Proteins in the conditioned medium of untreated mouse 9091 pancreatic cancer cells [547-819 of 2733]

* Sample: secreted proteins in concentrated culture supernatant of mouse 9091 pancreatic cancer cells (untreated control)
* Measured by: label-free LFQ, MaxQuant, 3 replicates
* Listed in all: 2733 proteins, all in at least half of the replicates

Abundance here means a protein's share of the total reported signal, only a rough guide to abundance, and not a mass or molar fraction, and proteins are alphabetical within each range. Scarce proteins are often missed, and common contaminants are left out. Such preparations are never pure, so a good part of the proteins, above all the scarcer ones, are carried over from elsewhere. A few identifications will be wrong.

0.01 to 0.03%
Symbol,Protein name,Usual location
Abce1,ATP-binding cassette sub-family E member 1,cytoplasm and mitochondrion
Acot7,Cytosolic acyl coenzyme A thioester hydrolase,cytoplasm and cytosol
Actr1b,Beta-centractin,cytoplasm and cytoskeleton
Adam9,Disintegrin and metalloproteinase domain-containing protein 9,cell membrane
Adamts1,A disintegrin and metalloproteinase with thrombospondin motifs 1,secreted and extracellular space
Adh5,Alcohol dehydrogenase class-3,cytoplasm
Adsl,Adenylosuccinate lyase,
Ak2,"Adenylate kinase 2, mitochondrial",mitochondrion
Akr1b1,Aldo-keto reductase family 1 member B1,cytoplasm
Aldh2,"Aldehyde dehydrogenase, mitochondrial",mitochondrion
Ank3,Ankyrin-3,cytoplasm and cytoskeleton
Anp32a,Acidic leucine-rich nuclear phosphoprotein 32 family member A,nucleus and cytoplasm
Anp32b,Acidic leucine-rich nuclear phosphoprotein 32 family member B,nucleus
Anxa3,Annexin A3,
Ap2m1,AP-2 complex subunit mu,cell membrane and membrane
Apex1,DNA repair nuclease/redox regulator APEX1,nucleus and nucleolus
Aprt,Adenine phosphoribosyltransferase,cytoplasm
Arcn1,Coatomer subunit delta,cytoplasm and Golgi
Arpc4,Actin-related protein 2/3 complex subunit 4,cytoplasm and cytoskeleton
Arpc5,Actin-related protein 2/3 complex subunit 5,cytoplasm and cytoskeleton
Atp6ap2,Renin receptor,endoplasmic reticulum and lysosome
Atp6v1b2,"V-type proton ATPase subunit B, brain isoform",apical cell membrane and melanosome
B4gat1,"Beta-1,4-glucuronyltransferase 1",Golgi
Bag6,Large proline-rich protein BAG6,cytoplasm and cytosol
Banf1,Barrier-to-autointegration factor,nucleus and chromosome
Basp1,Brain acid soluble protein 1,cell membrane and cell projection
Bsg,Basigin,cell membrane and photoreceptor inner segment
Cad,Multifunctional protein CAD,cytoplasm and nucleus
Capns1,Calpain small subunit 1,cytoplasm and cell membrane
Capza1,F-actin-capping protein subunit alpha-1,cytoplasm and cytoskeleton
Cavin2,Caveolae-associated protein 2,cytoplasm and cytosol
Cd9,CD9 antigen,cell membrane and membrane
Cdc37,Hsp90 co-chaperone Cdc37,cytoplasm
Cdkn2c,Cyclin-dependent kinase 4 inhibitor C,
Cdv3,Protein CDV3,cytoplasm
Ckap4,Cytoskeleton-associated protein 4,endoplasmic reticulum and cell membrane
Clic6,Chloride intracellular channel protein 6,cytoplasm and cell membrane
Clip1,CAP-Gly domain-containing linker protein 1,cytoplasm and cytoskeleton
Cmpk1,UMP-CMP kinase,nucleus and cytoplasm
Cndp2,Cytosolic non-specific dipeptidase,cytoplasm
Cnn2,Calponin-2,
Col11a1,Collagen alpha-1(XI) chain,secreted and extracellular space
Col5a1,Collagen alpha-1(V) chain,secreted and extracellular space
Col8a1,Collagen alpha-1(VIII) chain,secreted and extracellular space
Copa,Coatomer subunit alpha,cytoplasm and Golgi
Copb2,Coatomer subunit beta',cytoplasm and cytosol
Coro1b,Coronin-1B,cytoplasm and cytoskeleton
Crabp1,Cellular retinoic acid-binding protein 1,cytoplasm
Cse1l,Exportin-2,cytoplasm and nucleus
Csrp2,Cysteine and glycine-rich protein 2,nucleus
Ctnnb1,Catenin beta-1,cytoplasm and nucleus
Cyb5r3,NADH-cytochrome b5 reductase 3,endoplasmic reticulum and mitochondrion
Dap,Death-associated protein 1,
Dars1,"Aspartate--tRNA ligase, cytoplasmic",cytoplasm
Dctn1,Dynactin subunit 1,cytoplasm and cytoskeleton
Dctn2,Dynactin subunit 2,cytoplasm and cytoskeleton
Ddx39b,Spliceosome RNA helicase Ddx39b,nucleus and cytoplasm
Dkk2,Dickkopf-related protein 2,secreted
Dkk3,Dickkopf-related protein 3,secreted
Dld,"Dihydrolipoyl dehydrogenase, mitochondrial",mitochondrion and nucleus
Dlg1,Disks large homolog 1,cell membrane and basolateral cell membrane
Dnajb11,DnaJ homolog subfamily B member 11,endoplasmic reticulum
Dnase2,Deoxyribonuclease-2-alpha,lysosome
Dpp7,Dipeptidyl peptidase 2,lysosome and cytoplasmic vesicle
Dync1i2,Cytoplasmic dynein 1 intermediate chain 2,cytoplasm and cytoskeleton
Edil3,EGF-like repeat and discoidin I-like domain-containing protein 3,secreted
Eea1,Early endosome antigen 1,cytoplasm and early endosome membrane
Eif2s1,Eukaryotic translation initiation factor 2 subunit 1,cytoplasm and stress granule
Eif3d,Eukaryotic translation initiation factor 3 subunit D,cytoplasm
Eif3e,Eukaryotic translation initiation factor 3 subunit E,cytoplasm and nucleus
Eif3f,Eukaryotic translation initiation factor 3 subunit F,cytoplasm
Eif3i,Eukaryotic translation initiation factor 3 subunit I,cytoplasm
Eif3l,Eukaryotic translation initiation factor 3 subunit L,cytoplasm
Eif4g1,Eukaryotic translation initiation factor 4 gamma 1,cytoplasm and nucleus
Eif5,Eukaryotic translation initiation factor 5,cytoplasm
Eif5b,Eukaryotic translation initiation factor 5B,cytoplasm
Eif6,Eukaryotic translation initiation factor 6,cytoplasm and nucleus
Elob,Elongin-B,nucleus
Emilin2,EMILIN-2,secreted and extracellular space
Epb41l1,Band 4.1-like protein 1,cytoplasm and cytoskeleton
Eprs1,Bifunctional glutamate/proline--tRNA ligase,cytoplasm and cytosol
Eps8l2,Epidermal growth factor receptor kinase substrate 8-like protein 2,cytoplasm and cell projection
Ext1,Exostosin-1,Golgi and endoplasmic reticulum
Ext2,Exostosin-2,Golgi and endoplasmic reticulum
Fau,Ubiquitin-like FUBI-ribosomal protein eS30 fusion protein,nucleus and cytoplasm
Fh,"Fumarate hydratase, mitochondrial",mitochondrion and cytoplasm
Fhl3,Four and a half LIM domains protein 3,nucleus and cytoplasm
Fkbp3,Peptidyl-prolyl cis-trans isomerase FKBP3,nucleus
Flii,Protein flightless-1 homolog,nucleus and cytoplasm
FRRS1,Ferric-chelate reductase 1,membrane
Fuca1,Tissue alpha-L-fucosidase,lysosome
G3bp2,Ras GTPase-activating protein-binding protein 2,cytoplasm and stress granule
Galc,Galactocerebrosidase,lysosome
Galnt1,Polypeptide N-acetylgalactosaminyltransferase 1,Golgi and secreted
Galnt2,Polypeptide N-acetylgalactosaminyltransferase 2,Golgi and secreted
Gart,Trifunctional purine biosynthetic protein adenosine-3,
Gdf15,Growth/differentiation factor 15,secreted
Glo1,Lactoylglutathione lyase,
Gnpda1,Glucosamine-6-phosphate deaminase 1,cytoplasm
Gpc4,Glypican-4,cell membrane and secreted
Gspt1,Eukaryotic peptide chain release factor GTP-binding subunit ERF3A,
Gstp1/Gstp2,Glutathione S-transferase P 1,cytoplasm and mitochondrion
H1-2,Histone H1.2,nucleus and chromosome
Hars1,"Histidine--tRNA ligase, cytoplasmic",cytoplasm
Hmga2,High mobility group protein HMGI-C,nucleus
Hmgb1,High mobility group protein B1,nucleus and cytoplasm
Hnrnpa3,Heterogeneous nuclear ribonucleoprotein A3,nucleus
Hnrnpab,Heterogeneous nuclear ribonucleoprotein A/B,nucleus and cytoplasm
Hspa9,"Stress-70 protein, mitochondrial",mitochondrion and nucleus
Iars1,"Isoleucine--tRNA ligase, cytoplasmic",cytoplasm and cytosol
Idi1,Isopentenyl-diphosphate Delta-isomerase 1,peroxisome
Ifitm3,Interferon-induced transmembrane protein 3,cell membrane and late endosome membrane
Igsf8,Immunoglobulin superfamily member 8,cell membrane
Impa1,Inositol monophosphatase 1,cytoplasm
Ipo9,Importin-9,cytoplasm and nucleus
Jpt2,Jupiter microtubule associated homolog 2,cytoplasm and nucleus
Kif5b,Kinesin-1 heavy chain,cytoplasm and cytoskeleton
Kpna4,Importin subunit alpha-3,cytoplasm and nucleus
Lamp1,Lysosome-associated membrane glycoprotein 1,lysosome and endosome membrane
Lipa,Lysosomal acid lipase/cholesteryl ester hydrolase,lysosome
Lmo7,LIM domain only 7,
Lpp,Lipoma-preferred partner homolog,nucleus and cytoplasm
Manf,Mesencephalic astrocyte-derived neurotrophic factor,secreted and endoplasmic reticulum
Mapk1,Mitogen-activated protein kinase 1,cytoplasm and cytoskeleton
Mapre1,Microtubule-associated protein RP/EB family member 1,cytoplasm and cytoskeleton
Marcks,Myristoylated alanine-rich C-kinase substrate,cell membrane and cytoplasm
Mvp,Major vault protein,cytoplasm and nucleus
Mydgf,Myeloid-derived growth factor,secreted and endoplasmic reticulum
Myh10,Myosin-10,cell projection and lamellipodium
Myof,Myoferlin,cell membrane and nucleus
Naca,Nascent polypeptide-associated complex subunit alpha,cytoplasm and nucleus
Naga,Alpha-N-acetylgalactosaminidase,lysosome
Nampt,Nicotinamide phosphoribosyltransferase,nucleus and cytoplasm
Nars1,"Asparagine--tRNA ligase, cytoplasmic",cytoplasm
Nedd4,E3 ubiquitin-protein ligase NEDD4,cytoplasm and nucleus
Nme1,Nucleoside diphosphate kinase A,cytoplasm and nucleus
Nudc,Nuclear migration protein nudC,cytoplasm and cytoskeleton
Nutf2,Nuclear transport factor 2,cytoplasm and cytosol
Ocrl,Inositol polyphosphate 5-phosphatase OCRL,cytoplasmic vesicle and phagosome membrane
Ostf1,Osteoclast-stimulating factor 1,cytoplasm
Otub1,Ubiquitin thioesterase OTUB1,cytoplasm
Pafah1b1,Platelet-activating factor acetylhydrolase IB subunit beta,cytoplasm and cytoskeleton
Paics,Bifunctional phosphoribosylaminoimidazole carboxylase/phosphoribosylaminoimidazole succinocarboxamide synthetase,
Pcbp1,Poly(rC)-binding protein 1,nucleus and cytoplasm
Pcdh19,Protocadherin-19,cell membrane
Pcna,Proliferating cell nuclear antigen,nucleus
Pdgfa,Platelet-derived growth factor subunit A,secreted
Pdgfc,Platelet-derived growth factor C,cytoplasm and cytosol
Pepd,Xaa-Pro dipeptidase,
Pfas,Phosphoribosylformylglycinamidine synthase,cytoplasm
Pla2g15,Lysosomal phospholipase A and acyltransferase,secreted and lysosome
Plaa,Phospholipase A-2-activating protein,nucleus and cytoplasm
Plac9,Placenta-specific protein 9,secreted
Plod3,Multifunctional procollagen lysine hydroxylase and glycosyltransferase LH3,rough endoplasmic reticulum and endoplasmic reticulum
Plxnb2,Plexin-B2,cell membrane
Ppid,Peptidyl-prolyl cis-trans isomerase D,cytoplasm and nucleus
Ppp1ca,Serine/threonine-protein phosphatase PP1-alpha catalytic subunit,cytoplasm and nucleus
Ppp1r12a,Protein phosphatase 1 regulatory subunit 12A,cytoplasm and cytoskeleton
Ppp1r7,Protein phosphatase 1 regulatory subunit 7,nucleus
Ppp2ca,Serine/threonine-protein phosphatase 2A catalytic subunit alpha isoform,cytoplasm and nucleus
Prdx5,"Peroxiredoxin-5, mitochondrial",mitochondrion and cytoplasm
Prmt1,Protein arginine N-methyltransferase 1,nucleus and nucleoplasm
Prnp,Major prion protein,cell membrane and Golgi
Procr,Endothelial protein C receptor,membrane
Psmb7,Proteasome subunit beta type-7,cytoplasm and nucleus
Psmc2,26S proteasome regulatory subunit 7,cytoplasm
Psmd1,26S proteasome non-ATPase regulatory subunit 1,
Psmd11,26S proteasome non-ATPase regulatory subunit 11,
Psmd13,26S proteasome non-ATPase regulatory subunit 13,
Psmd3,26S proteasome non-ATPase regulatory subunit 3,
Psmd5,26S proteasome non-ATPase regulatory subunit 5,
Psmd6,26S proteasome non-ATPase regulatory subunit 6,
Psmd7,26S proteasome non-ATPase regulatory subunit 7,
Psph,Phosphoserine phosphatase,cytoplasm and cytosol
Ptgfrn,Prostaglandin F2 receptor negative regulator,endoplasmic reticulum and Golgi
Ptk7,Inactive tyrosine-protein kinase 7,membrane and cell junction
Ptms,Parathymosin,
Ptpa,Serine/threonine-protein phosphatase 2A activator,cytoplasm and nucleus
Ptprg,Receptor-type tyrosine-protein phosphatase gamma,membrane
Qpct,Glutaminyl-peptide cyclotransferase,secreted
Rab11b/Rab11a,Ras-related protein Rab-11B,recycling endosome membrane and cytoplasmic vesicle
Rab7a,Ras-related protein Rab-7a,cytoplasmic vesicle and phagosome membrane
Rai14,Ankycorbin,cytoplasm and cytoskeleton
Rangap1,Ran GTPase-activating protein 1,cytoplasm and nucleus
Rars1,"Arginine--tRNA ligase, cytoplasmic",cytoplasm and cytosol
Rbbp4,Histone-binding protein RBBP4,nucleus and chromosome
Rbm3,RNA-binding protein 3,nucleus and cytoplasm
Rcc2,Protein RCC2,nucleus and nucleolus
Rnpep,Aminopeptidase B,secreted
Rpl13,Large ribosomal subunit protein eL13,cytoplasm
Rpl14,Large ribosomal subunit protein eL14,cytoplasm
Rpl15,Large ribosomal subunit protein eL15,cytoplasm
Rpl18a,Large ribosomal subunit protein eL20,cytoplasm
Rpl19,Large ribosomal subunit protein eL19,cytoplasm
Rpl27,Large ribosomal subunit protein eL27,cytoplasm and cytosol
Rpl31,Large ribosomal subunit protein eL31,cytoplasm
Rpl8,Large ribosomal subunit protein uL2,cytoplasm
Rps11,Small ribosomal subunit protein uS17,cytoplasm and nucleus
Rps13,Small ribosomal subunit protein uS15,cytoplasm and nucleus
Rps15a,Small ribosomal subunit protein uS8,cytoplasm and nucleus
Rps17,Small ribosomal subunit protein eS17,cytoplasm and nucleus
Rps21,Small ribosomal subunit protein eS21,cytoplasm and cytosol
Rps28,Small ribosomal subunit protein eS28,cytoplasm and cytosol
Rps6,Small ribosomal subunit protein eS6,cytoplasm and nucleus
Ruvbl1,RuvB-like 1,nucleus and nucleoplasm
S100b,Protein S100-B,cytoplasm and nucleus
Sacs,Sacsin,cytoplasm
Sdc1,Syndecan-1,membrane and secreted
Sdc4,Syndecan-4,membrane and secreted
Sema3b,Semaphorin-3B,secreted
Sema3c,Semaphorin-3C,secreted
Serpinb9,Leukocyte elastase inhibitor,
Sf3b3,Splicing factor 3B subunit 3,nucleus
Shmt2,"Serine hydroxymethyltransferase, mitochondrial",mitochondrion and cytoplasm
Sil1,Nucleotide exchange factor SIL1,endoplasmic reticulum
Slc3a2,Amino acid transporter heavy chain SLC3A2,apical cell membrane and cell membrane
Smpd1,Sphingomyelin phosphodiesterase,lysosome and lipid droplet
Srsf1,Serine/arginine-rich splicing factor 1,cytoplasm and nucleus
Srsf7,Serine/arginine-rich splicing factor 7,nucleus and cytoplasm
Stam,Signal transducing adapter molecule 1,cytoplasm and early endosome membrane
Strap,Serine-threonine kinase receptor-associated protein,cytoplasm and nucleus
Suox,"Sulfite oxidase, mitochondrial",mitochondrion
Tardbp,TAR DNA-binding protein 43,nucleus and cytoplasm
Tbca,Tubulin-specific chaperone A,cytoplasm and cytoskeleton
Tes,Testin,cytoplasm and cell junction
Tnfrsf11b,Tumor necrosis factor receptor superfamily member 11B,secreted
Tnfrsf1b,Tumor necrosis factor receptor superfamily member 1B,membrane
Tnfrsf23,Tumor necrosis factor receptor superfamily member 23,cell membrane
Tnks1bp1,182 kDa tankyrase-1-binding protein,nucleus and cytoplasm
Tnpo1,Transportin-1,cytoplasm and nucleus
Tpd52l2,Tumor protein D54,
Tubb6,Tubulin beta-6 chain,cytoplasm and cytoskeleton
Txndc12,Thioredoxin domain-containing protein 12,endoplasmic reticulum
Ube2v1/Ube2v2,Ubiquitin-conjugating enzyme E2 variant 1,nucleus
Ugdh,UDP-glucose 6-dehydrogenase,
Uggt1,UDP-glucose:glycoprotein glucosyltransferase 1,endoplasmic reticulum
Vapa,Vesicle-associated membrane protein-associated protein A,endoplasmic reticulum and cell membrane
Vldlr,Very low-density lipoprotein receptor,membrane and clathrin-coated pit
Vwa5a,von Willebrand factor A domain-containing protein 5A,
Xpo1,Exportin-1,cytoplasm and nucleus
Ybx3,Y-box-binding protein 3,cytoplasm and nucleus

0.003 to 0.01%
Symbol,Protein,Usual location
Adamtsl3,ADAMTS-like 3,
Atp6v1a,V-type proton ATPase catalytic subunit A,cytoplasm and cytosol
B4galt1,"Beta-1,4-galactosyltransferase 1",Golgi and cell membrane
B4galt5,"Beta-1,4-galactosyltransferase 5",Golgi
Bax,Apoptosis regulator BAX,mitochondrion and cytoplasm
Btd,Biotinidase,secreted and extracellular space
C1qbp,"Complement component 1 Q subcomponent-binding protein, mitochondrial",mitochondrion and nucleus
Copb1,Coatomer subunit beta,cytoplasm and Golgi
Crip2,Cysteine-rich protein 2,
Cs,"Citrate synthase, mitochondrial",mitochondrion
Cx3cl1,Fractalkine,cell membrane and secreted
Cxadr,Coxsackievirus and adenovirus receptor homolog,cell membrane and basolateral cell membrane
Dnajc3,DnaJ homolog subfamily C member 3,endoplasmic reticulum
Ehbp1,EH domain-binding protein 1,cytoplasm and membrane
Eif3m,Eukaryotic translation initiation factor 3 subunit M,cytoplasm
Farp1,"FERM, ARHGEF and pleckstrin domain-containing protein 1",cell membrane and synapse
Gba1,Lysosomal acid glucosylceramidase,lysosome
Glg1,Golgi apparatus protein 1,cell membrane and Golgi
Gss,Glutathione synthetase,
Hnrnpc,Heterogeneous nuclear ribonucleoproteins C1/C2,nucleus
Hnrnpu,Heterogeneous nuclear ribonucleoprotein U,nucleus and chromosome
Itga6,Integrin alpha-6,cell membrane
Naxe,NAD(P)H-hydrate epimerase,mitochondrion and secreted
P4ha1,Prolyl 4-hydroxylase subunit alpha-1,endoplasmic reticulum
Pitpna,Phosphatidylinositol transfer protein alpha isoform,cytoplasm and nucleus
Rpl23a,Large ribosomal subunit protein uL23,cytoplasm and nucleus
Ruvbl2,RuvB-like 2,nucleus and nucleoplasm
Slc39a10,Zinc transporter ZIP10,cell membrane and apical cell membrane
Ttll12,Tubulin--tyrosine ligase-like protein 12,cytoplasm and midbody
Ubr4,E3 ubiquitin-protein ligase UBR4,cytoplasm and cytoskeleton
Usp14,Ubiquitin carboxyl-terminal hydrolase 14,cytoplasm and cell membrane
Xpnpep1,Xaa-Pro aminopeptidase 1,cytoplasm and cytosol